Streptomyces coelicolor SCO3024 Transport protein

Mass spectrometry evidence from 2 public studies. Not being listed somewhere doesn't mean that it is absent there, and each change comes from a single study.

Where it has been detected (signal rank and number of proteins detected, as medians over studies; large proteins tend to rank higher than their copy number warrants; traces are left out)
• cultured cells | rank 860 of 1900 (2 studies, 570 to 1100)

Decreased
• strain 2H1I vs wild type, in Streptomyces coelicolor colonies grown on SFM agar: 1.5x (n=3)
• strain 8H1B vs wild type, in Streptomyces coelicolor colonies grown on SFM agar: 1.5x (n=3)
• strain 9H1A vs wild type, in Streptomyces coelicolor colonies grown on SFM agar: 1.8x (n=3)
• strain 9H1B vs wild type, in Streptomyces coelicolor colonies grown on SFM agar: 1.6x (n=3)